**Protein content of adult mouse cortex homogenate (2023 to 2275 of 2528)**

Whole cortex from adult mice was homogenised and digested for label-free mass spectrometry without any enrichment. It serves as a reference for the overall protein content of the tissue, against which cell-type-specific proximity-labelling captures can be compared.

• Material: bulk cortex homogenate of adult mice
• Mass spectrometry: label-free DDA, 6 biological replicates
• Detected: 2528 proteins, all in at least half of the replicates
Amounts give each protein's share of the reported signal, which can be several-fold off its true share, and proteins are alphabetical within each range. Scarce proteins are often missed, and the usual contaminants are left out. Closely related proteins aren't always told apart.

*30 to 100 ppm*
gene,accession,protein
Abce1,P61222,ATP-binding cassette sub-family E member 1
Abhd14b,Q8VCR7,Putative protein-lysine deacylase ABHD14B
Adcy2,Q80TL1,Adenylate cyclase type 2
Aip,O08915,AH receptor-interacting protein
Aldh3a2,P47740,Aldehyde dehydrogenase family 3 member A2
Anxa2,P07356,Annexin A2
Anxa3,O35639,Annexin A3
Arl1,P61211,ADP-ribosylation factor-like protein 1
Atpaf1,Q811I0,ATP synthase mitochondrial F1 complex assembly factor 1
Bckdhb,Q6P3A8,"2-oxoisovalerate dehydrogenase subunit beta, mitochondrial"
Braf,P28028,Serine/threonine-protein kinase B-raf
Brsk1,Q5RJI5,Serine/threonine-protein kinase BRSK1
Brsk2,Q69Z98,Serine/threonine-protein kinase BRSK2
Btf3,Q64152,Transcription factor BTF3
Camk1,Q91YS8,Calcium/calmodulin-dependent protein kinase type 1
Capn5,O08688,Calpain-5
Cdipt,Q8VDP6,CDP-diacylglycerol--inositol 3-phosphatidyltransferase
Cep170,Q6A065,Centrosomal protein of 170 kDa
Chga,P26339,Chromogranin-A
Chmp3,Q9CQ10,Charged multivesicular body protein 3
Clic1,Q9Z1Q5,Chloride intracellular channel protein 1
Cpox,P36552,"Oxygen-dependent coproporphyrinogen-III oxidase, mitochondrial"
Ctnnd1,P30999,Catenin delta-1
Cul1,Q9WTX6,Cullin-1
Cyb5r1,Q9DB73,NADH-cytochrome b5 reductase 1
Dgkz,Q80UP3,Diacylglycerol kinase zeta
Echdc1,Q9D9V3,Ethylmalonyl-CoA decarboxylase
Eif4g3,Q80XI3,Eukaryotic translation initiation factor 4 gamma 3
Elmo2,Q8BHL5,Engulfment and cell motility protein 2
Emd,O08579,Emerin
Enpp2,Q9R1E6,Autotaxin
Ero1a,Q8R180,ERO1-like protein alpha
Exoc8,Q6PGF7,Exocyst complex component 8
Fn3k,Q9ER35,Fructosamine-3-kinase
Gaa,P70699,Lysosomal alpha-glucosidase
Ggps1,Q9WTN0,Geranylgeranyl pyrophosphate synthase
Ggt7,Q99JP7,Glutathione hydrolase 7
Gipc1,Q9Z0G0,PDZ domain-containing protein GIPC1
Glb1,P23780,Beta-galactosidase
Gnpda2,Q9CRC9,Glucosamine-6-phosphate deaminase 2
Grm2,Q14BI2,Metabotropic glutamate receptor 2
Hexa,P29416,Beta-hexosaminidase subunit alpha
Iah1,Q9DB29,Isoamyl acetate-hydrolyzing esterase 1 homolog
Itsn1,Q9Z0R4,Intersectin-1
Kcnma1,Q08460,Calcium-activated potassium channel subunit alpha-1
Lrrc37,Q3V3Y5,Leucine-rich repeat-containing protein 37A2
Macroh2a1,Q9QZQ8,Core histone macro-H2A.1
Magohb/Magoh,Q9CQL1,Protein mago nashi homolog 2
Man2c1,Q91W89,Alpha-mannosidase 2C1
Myg1,Q9JK81,MYG1 exonuclease
Ndufs5,Q99LY9,NADH dehydrogenase [ubiquinone] iron-sulfur protein 5
Nedd4l,Q8CFI0,E3 ubiquitin-protein ligase NEDD4-like
Nqo1,Q64669,NAD(P)H dehydrogenase [quinone] 1
Nrdc,Q8BHG1,Nardilysin
Obscn,A2AAJ9,Obscurin
Oscp1,Q8BHW2,Protein OSCP1
Pcbp3,P57722,Poly(rC)-binding protein 3
Pdlim5,Q8CI51,PDZ and LIM domain protein 5
Pdpk1,Q9Z2A0,3-phosphoinositide-dependent protein kinase 1
Pdpr,Q7TSQ8,"Pyruvate dehydrogenase phosphatase regulatory subunit, mitochondrial"
Plaa,P27612,Phospholipase A-2-activating protein
Plcd1,Q8R3B1,"1-phosphatidylinositol 4,5-bisphosphate phosphodiesterase delta-1"
Plch2,A2AP18,"1-phosphatidylinositol 4,5-bisphosphate phosphodiesterase eta-2"
Plppr4,Q7TME0,Phospholipid phosphatase-related protein type 4
Pmpcb,Q9CXT8,Mitochondrial-processing peptidase subunit beta
Ptpn5,P54830,Tyrosine-protein phosphatase non-receptor type 5
Ptprd,Q64487,Receptor-type tyrosine-protein phosphatase delta
Rab4b,S4R232,"RAB4B, member RAS oncogene family"
Rab8b,P61028,Ras-related protein Rab-8B
Rdh14,Q9ERI6,Retinol dehydrogenase 14
Rragb/Rraga,Q6NTA4,Ras-related GTP-binding protein B
Scai,Q8C8N2,Protein SCAI
Skic8,Q9ERF3,Superkiller complex protein 8
Skt,A2AQ25,Sickle tail protein
Slc25a23,Q6GQS1,Mitochondrial adenyl nucleotide antiporter SLC25A23
Snrpa1,P57784,U2 small nuclear ribonucleoprotein A'
Snta1,Q61234,Alpha-1-syntrophin
Snx5,Q9D8U8,Sorting nexin-5
Srgap2,Q91Z67,SLIT-ROBO Rho GTPase-activating protein 2
Stx6,Q9JKK1,Syntaxin-6
Stxbp6,Q8R3T5,Syntaxin-binding protein 6
Tbc1d10b,Q8BHL3,TBC1 domain family member 10B
Thrap3,Q569Z6,Thyroid hormone receptor-associated protein 3
Tial1/Tia1,P70318,Nucleolysin TIAR
Timm44,O35857,Mitochondrial import inner membrane translocase subunit TIM44
Tm9sf2,P58021,Transmembrane 9 superfamily member 2
Trap1,Q9CQN1,"Heat shock protein 75 kDa, mitochondrial"
Trappc4,Q9ES56,Trafficking protein particle complex subunit 4
Triap1,Q9D8Z2,TP53-regulated inhibitor of apoptosis 1
Ttll12,Q3UDE2,Tubulin--tyrosine ligase-like protein 12
Ublcp1,Q8BGR9,Ubiquitin-like domain-containing CTD phosphatase 1
Uggt1,Q6P5E4,UDP-glucose:glycoprotein glucosyltransferase 1
Upf1,Q9EPU0,Regulator of nonsense transcripts 1
Vps50,Q8CI71,Syndetin
Wdr48,Q8BH57,WD repeat-containing protein 48
Wdr77,Q99J09,Methylosome protein WDR77
Wipi2,Q80W47,WD repeat domain phosphoinositide-interacting protein 2

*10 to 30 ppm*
gene,accession,description
Aarsd1,Q3THG9,Alanyl-tRNA editing protein Aarsd1
Abhd11,Q8K4F5,sn-1-specific diacylglycerol lipase ABHD11
Acads,Q07417,"Short-chain specific acyl-CoA dehydrogenase, mitochondrial"
Acsf3,Q3URE1,"Malonate--CoA ligase ACSF3, mitochondrial"
Acss1,Q99NB1,"Acetyl-coenzyme A synthetase 2-like, mitochondrial"
Adgrl1,Q80TR1,Adhesion G protein-coupled receptor L1
Ago3/Ago2/Ago4,Q8CJF9,Protein argonaute-3
Akt3,Q9WUA6,RAC-gamma serine/threonine-protein kinase
Amdhd2,Q8JZV7,N-acetylglucosamine-6-phosphate deacetylase
Ankfy1,Q810B6,Rabankyrin-5
Anxa11,P97384,Annexin A11
Ap3s2,Q8BSZ2,AP-3 complex subunit sigma-2
Apip,Q9WVQ5,Methylthioribulose-1-phosphate dehydratase
Arhgap32,Q811P8,Rho GTPase-activating protein 32
Arhgap44,Q5SSM3,Rho GTPase-activating protein 44
Arhgef9,Q3UTH8,Rho guanine nucleotide exchange factor 9
Arl2,Q9D0J4,ADP-ribosylation factor-like protein 2
Asns,Q61024,Asparagine synthetase [glutamine-hydrolyzing]
Atg4b,Q8BGE6,Cysteine protease ATG4B
Avl9,Q80U56,Late secretory pathway protein AVL9 homolog
Bcr,Q6PAJ1,Breakpoint cluster region protein
Bles03,Q8VD62,UPF0696 protein C11orf68 homolog
Btbd8,D3YUB6,BTB/POZ domain-containing protein 8
Cacna2d3,Q9Z1L5,Voltage-dependent calcium channel subunit alpha-2/delta-3
Camkk2,Q8C078,Calcium/calmodulin-dependent protein kinase kinase 2
Ccny/Ccnyl1,Q8BGU5,Cyclin-Y
Cdc42bpb,Q7TT50,Serine/threonine-protein kinase MRCK beta
Chl1,P70232,Neural cell adhesion molecule L1-like protein
Clasp1,Q80TV8,CLIP-associating protein 1
Clint1,Q99KN9,Clathrin interactor 1
Clstn1,Q9EPL2,Calsyntenin-1
Cmas,Q99KK2,N-acylneuraminate cytidylyltransferase
Cpne8/Cpne5/Cpne9,Q9DC53,Copine-8
Cpsf6,Q6NVF9,Cleavage and polyadenylation specificity factor subunit 6
Cryzl2,Q3UNZ8,Quinone oxidoreductase-like protein 2
Cstf2,Q8BIQ5,Cleavage stimulation factor subunit 2
Cul2,Q9D4H8,Cullin-2
Cyld,Q80TQ2,Ubiquitin carboxyl-terminal hydrolase CYLD
Cyp46a1,Q9WVK8,Cholesterol 24-hydroxylase
Dhx15,O35286,ATP-dependent RNA helicase DHX15
Dlgap1,Q9D415,Disks large-associated protein 1
Dlgap2,Q8BJ42,Disks large-associated protein 2
Dnaja3,Q99M87,"DnaJ homolog subfamily A member 3, mitochondrial"
Dnaja4,Q9JMC3,DnaJ homolog subfamily A member 4
Dnajb2,Q9QYI5,DnaJ homolog subfamily B member 2
Dnajb4,Q9D832,DnaJ homolog subfamily B member 4
Efr3b,Q6ZQ18,Protein EFR3 homolog B
Eftud2,O08810,116 kDa U5 small nuclear ribonucleoprotein component
Eif3d,O70194,Eukaryotic translation initiation factor 3 subunit D
Eif4ebp2,P70445,Eukaryotic translation initiation factor 4E-binding protein 2
Ephx1,Q9D379,Epoxide hydrolase 1
Exoc5,Q3TPX4,Exocyst complex component 5
Faah,O08914,Fatty-acid amide hydrolase 1
FAM120A,Q6A0A9,Constitutive coactivator of PPAR-gamma-like protein 1
Fbxo22,Q78JE5,F-box only protein 22
Fdx2,Q9CPW2,"Ferredoxin-2, mitochondrial"
Flna,Q8BTM8,Filamin-A
Fnta,Q61239,Protein farnesyltransferase/geranylgeranyltransferase type-1 subunit alpha
Gabrb3,P63080,Gamma-aminobutyric acid receptor subunit beta-3
Gart,Q64737,Trifunctional purine biosynthetic protein adenosine-3
Gprc5b,Q923Z0,G-protein coupled receptor family C group 5 member B
Gpsm1,Q6IR34,G-protein-signaling modulator 1
Gtpbp1,O08582,GTP-binding protein 1
Hook3,Q8BUK6,Protein Hook homolog 3
Hsd17b11,Q9EQ06,Estradiol 17-beta-dehydrogenase 11
Huwe1,Q7TMY8,E3 ubiquitin-protein ligase HUWE1
Igsf21,Q7TNR6,Immunoglobulin superfamily member 21
Ipo9,Q91YE6,Importin-9
Irgq,Q8VIM9,Immunity-related GTPase family Q protein
Ist1,Q9CX00,IST1 homolog
Kars1,Q99MN1,Lysine--tRNA ligase
Kif3a,P28741,Kinesin-like protein KIF3A
Kpna4,O35343,Importin subunit alpha-3
L2hgdh,Q91YP0,"L-2-hydroxyglutarate dehydrogenase, mitochondrial"
Lap3,Q9CPY7,Cytosol aminopeptidase
Lhpp,Q9D7I5,Phospholysine phosphohistidine inorganic pyrophosphate phosphatase
Lrrc7,Q80TE7,Leucine-rich repeat-containing protein 7
Lyplal1,Q3UFF7,Lysophospholipase-like protein 1
M6pr,P24668,Cation-dependent mannose-6-phosphate receptor
Map2k6,P70236,Dual specificity mitogen-activated protein kinase kinase 6
Mapk8ip3,Q9ESN9,C-Jun-amino-terminal kinase-interacting protein 3
Mars1,Q68FL6,"Methionine--tRNA ligase, cytoplasmic"
Mcrip1,Q3UGS4,Mapk-regulated corepressor-interacting protein 1
Mdp1,Q9D967,Magnesium-dependent phosphatase 1
Mpp1,P70290,55 kDa erythrocyte membrane protein
Mpp3,O88910,MAGUK p55 subfamily member 3
Msi2,Q920Q6,RNA-binding protein Musashi homolog 2
Mtx3,D3YTP3,Metaxin
Myo6,E9Q175,Unconventional myosin-VI
Ndufaf4,Q9D1H6,NADH dehydrogenase [ubiquinone] 1 alpha subcomplex assembly factor 4
Nf1,Q04690,Neurofibromin
Nmt2,O70311,Glycylpeptide N-tetradecanoyltransferase 2
Nomo1,Q6GQT9,BOS complex subunit NOMO1
Oxsr1,Q6P9R2,Serine/threonine-protein kinase OSR1
Paip1,Q8VE62,Polyadenylate-binding protein-interacting protein 1
Pde12,Q3TIU4,"2',5'-phosphodiesterase 12"
Pde4b,B1AWC8,Phosphodiesterase
Pdp1,Q3UV70,"[Pyruvate dehydrogenase [acetyl-transferring]]-phosphatase 1, mitochondrial"
Pitpnc1,Q8K4R4,Cytoplasmic phosphatidylinositol transfer protein 1
Pitpnm2,Q6ZPQ6,Membrane-associated phosphatidylinositol transfer protein 2
Ppp1r12a,Q9DBR7,Protein phosphatase 1 regulatory subunit 12A
Prcp,Q7TMR0,Lysosomal Pro-X carboxypeptidase
Prmt8,Q6PAK3,Protein arginine N-methyltransferase 8
Prrc2a,Q7TSC1,Protein PRRC2A
Psme2,P97372,Proteasome activator complex subunit 2
Psmf1,Q8BHL8,Proteasome inhibitor PI31 subunit
Ptk2,P34152,Focal adhesion kinase 1
Ptpra,P18052,Receptor-type tyrosine-protein phosphatase alpha
Rab11fip5,Q8R361,Rab11 family-interacting protein 5
Rab22a/Rab31,P35285,Ras-related protein Rab-22A
Rab24,P35290,Ras-related protein Rab-24
Rab33a/Rab33b,P97950,Ras-related protein Rab-33A
Rabl6,Q5U3K5,Rab-like protein 6
Ranbp3,Q9CT10,Ran-binding protein 3
Rangap1,P46061,Ran GTPase-activating protein 1
Rbm39,Q8VH51,RNA-binding protein 39
Rbm8a,Q9CWZ3,RNA-binding protein 8A
Rgs14,P97492,Regulator of G-protein signaling 14
Rimbp2,Q80U40,RIMS-binding protein 2
Rimoc1,Q8BR90,RAB7A-interacting MON1-CCZ1 complex subunit 1
Ryr2,E9Q401,Ryanodine receptor 2
Scfd1,Q8BRF7,Sec1 family domain-containing protein 1
Sdr39u1,Q5M8N4,Epimerase family protein SDR39U1
Selenom,Q8VHC3,Selenoprotein M
Sgsm1,Q8BPQ7,Small G protein signaling modulator 1
Sirt5,Q8K2C6,"NAD-dependent protein deacylase sirtuin-5, mitochondrial"
Slc25a27,Q9D6D0,Mitochondrial uncoupling protein 4
Slc27a4,Q91VE0,Long-chain fatty acid transport protein 4
Slc30a9,Q5IRJ6,"Proton-coupled zinc antiporter SLC30A9, mitochondrial"
Slirp,Q9D8T7,"SRA stem-loop-interacting RNA-binding protein, mitochondrial"
Smap,Q9R0P4,Small acidic protein
Snx4,Q91YJ2,Sorting nexin-4
Sorbs1,Q62417,Sorbin and SH3 domain-containing protein 1
Sptb,P15508,"Spectrin beta chain, erythrocytic"
Sptbn4,Q91ZE6,Spectrin beta chain
Srpk2,O54781,SRSF protein kinase 2
Srrm2,Q8BTI8,Serine/arginine repetitive matrix protein 2
Stt3b,Q3TDQ1,Dolichyl-diphosphooligosaccharide--protein glycosyltransferase subunit STT3B
Sumo1,P63166,Small ubiquitin-related modifier 1
Syt2,P46097,Synaptotagmin-2
Tars3,Q8BLY2,"Threonine--tRNA ligase 2, cytoplasmic"
Th,P24529,Tyrosine 3-monooxygenase
Tnik,P83510,Traf2 and NCK-interacting protein kinase
Tnpo2/Tnpo1,Q99LG2,Transportin-2
Top1,Q04750,DNA topoisomerase 1
Trim9,Q8C7M3,E3 ubiquitin-protein ligase TRIM9
Trnt1,Q8K1J6,"CCA tRNA nucleotidyltransferase 1, mitochondrial"
Ttc7b,E9Q6P5,Tetratricopeptide repeat protein 7B
Tubg2/Tubg1,Q8VCK3,Tubulin gamma-2 chain
Ubl4a,P21126,Ubiquitin-like protein 4A
Ubxn2b,Q0KL01,UBX domain-containing protein 2B
Urod,P70697,Uroporphyrinogen decarboxylase
Vps52,Q8C754,Vacuolar protein sorting-associated protein 52 homolog
Wnk2,Q3UH66,Serine/threonine-protein kinase WNK2
Xpo7,Q9EPK7,Exportin-7
Zyx,Q62523,Zyxin